# Adipogenesis regulatory factor (ADIRF) in Macaca fascicularis

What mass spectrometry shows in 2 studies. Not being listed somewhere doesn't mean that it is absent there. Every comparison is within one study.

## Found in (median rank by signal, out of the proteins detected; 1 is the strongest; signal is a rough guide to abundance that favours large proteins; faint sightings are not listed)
spinal cord | rank 2500 of 5200 (1 study)
cerebral cortex | rank 2700 of 5300 (1 study)

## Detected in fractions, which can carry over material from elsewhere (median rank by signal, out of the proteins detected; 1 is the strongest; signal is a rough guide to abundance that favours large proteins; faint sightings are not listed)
cerebral cortex, synaptosomes | rank 670 of 7900 (1 study)